Family with sequence similarity 241 member B (FAM241B) in Macaca fascicularis

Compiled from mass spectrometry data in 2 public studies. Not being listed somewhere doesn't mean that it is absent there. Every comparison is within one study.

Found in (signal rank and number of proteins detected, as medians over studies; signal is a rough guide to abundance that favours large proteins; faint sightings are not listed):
• cerebral cortex  #2100 of 5300 (1 study)
• spinal cord  #2300 of 5200 (1 study)

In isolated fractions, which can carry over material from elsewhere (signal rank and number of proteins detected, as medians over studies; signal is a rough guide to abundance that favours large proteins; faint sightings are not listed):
• cerebral cortex, synaptosomes  #1500 of 7900 (1 study)